**Cecal metabolites in germ-free mice mono-colonized with Clostridium sporogenes versus germ-free mice**

Germ-free adult male Swiss Webster mice were colonized with Clostridium sporogenes alone and compared with germ-free controls four weeks later. C. sporogenes ferments amino acids in pairs by Stickland reactions and reduces tryptophan to indolepropionic acid. Cecal metabolites were measured by reversed-phase LC-MS in positive mode against authentic standards, so names joined by 'or' are unresolved isomers.

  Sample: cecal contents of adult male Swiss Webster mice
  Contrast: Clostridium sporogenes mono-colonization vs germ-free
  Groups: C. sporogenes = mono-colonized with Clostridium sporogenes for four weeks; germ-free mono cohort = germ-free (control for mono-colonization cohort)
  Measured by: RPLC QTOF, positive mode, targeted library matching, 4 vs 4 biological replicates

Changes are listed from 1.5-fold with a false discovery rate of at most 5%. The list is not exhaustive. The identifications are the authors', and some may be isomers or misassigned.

Of 116 compounds compared, 28 were higher and 25 lower in “C. sporogenes” than in “germ-free mono cohort”.

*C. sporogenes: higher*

| compound | fold change | replicates agreeing |
| --- | --- | --- |
| Indolepropionic acid | 1000× | 4/4 |
| 4-Aminobutyric acid | 32× | 4/4 |
| N-Acetylglutamic acid | 22× | 4/4 |
| Elaidic acid or Oleic acid or Petroselinic acid | 20× | 4/4 |
| Cadaverine | 17× | 4/4 |
| N-Acetylaspartic acid | 11× | 4/4 |
| Hippuric acid | 8.5× | 4/4 |
| Pipecolic acid | 6.9× | 4/4 |
| Nicotinic acid or Picolinic acid | 5.9× | 4/4 |
| 5-Aminopentanoic acid or Valine | 5.6× | 4/4 |
| N-Acetylputrescine | 3.9× | 4/4 |
| Agmatine | 3.6× | 4/4 |
| Lumichrome | 3.1× | 4/4 |
| Cytosine | 2.4× | 4/4 |
| Spermidine | 2.4× | 4/4 |
| Taurine | 2.3× | 4/4 |
| 2,6-Dimethoxybenzoic acid | 2.2× | 4/4 |
| Indole-3-butyric acid | 2.2× | 4/4 |
| Glutamic acid or N-Methyl-aspartic acid | 2.1× | 4/4 |
| 2-Aminophenol | 2× | 4/4 |
| Coproporphyrin III | 1.9× | 4/4 |
| Erythritol or Threitol | 1.7× | 4/4 |
| Aspartic acid | 1.7× | 4/4 |
| Creatinine | 1.6× | 4/4 |
| Amino(4-hydroxycyclohexyl)acetic acid | 1.6× | 4/4 |
| Adenine | 1.6× | 4/4 |
| N-Acetylmethionine | 1.5× | 4/4 |
| 2-Aminoadipic acid | 1.5× | 4/4 |

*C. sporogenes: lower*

| compound | fold change | replicates agreeing |
| --- | --- | --- |
| Proline | 12× | 4/4 |
| Guanosine | 10× | 4/4 |
| Adenosine | 5.9× | 4/4 |
| Thymidine | 5× | 4/4 |
| Hexose phosphate | 4.8× | 4/4 |
| Uridine | 4.2× | 4/4 |
| Citrulline | 3.9× | 4/4 |
| Choline | 3.1× | 4/4 |
| Cytidine | 3.1× | 4/4 |
| Ornithine | 2.9× | 4/4 |
| Carnitine | 2.5× | 4/4 |
| Glutamine | 2.3× | 4/4 |
| Serine | 2.2× | 4/4 |
| Asparagine | 2.2× | 4/4 |
| CAR 8:0 | 2× | 4/4 |
| Galactitol or Mannitol | 2× | 4/4 |
| Arginine | 1.9× | 4/4 |
| 5'-Methylthioadenosine | 1.8× | 4/4 |
| Deoxycarnitine | 1.7× | 4/4 |
| 4-Guanidinobutanoic acid | 1.6× | 4/4 |
| Rhamnose or Fucose | 1.6× | 4/4 |
| Maltotriose or Raffinose | 1.6× | 4/4 |
| Deoxycytidine | 1.5× | 4/4 |
| Histidine | 1.5× | 4/4 |
| Hexosamine | 1.5× | 4/4 |

Indolepropionic acid is by far the largest increase, the hallmark of this organism's reductive tryptophan pathway. Proline falls while 5-aminopentanoic acid (indistinguishable here from valine) rises, matching reductive Stickland metabolism of proline. Nucleosides such as guanosine, adenosine, thymidine and uridine also decrease.